noc3l (Nucleolar complex protein 3 homolog) in Danio rerio

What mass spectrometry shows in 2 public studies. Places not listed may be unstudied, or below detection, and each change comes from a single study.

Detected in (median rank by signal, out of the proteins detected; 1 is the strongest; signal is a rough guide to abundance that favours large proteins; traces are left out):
- PAC2 cells: #3200 of 6400 (1 study)
- liver: #3500 of 5200 (1 study)

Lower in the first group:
- zebrafish PAC2 embryonic cell line cultured cells | day 28 (late stationary phase) vs day 4 (early exponential phase) | 2.2× (n=3)
- zebrafish PAC2 embryonic cell line cultured cells | day 18 (early stationary phase) vs day 7 (mid-exponential phase) | 2.4× (n=3)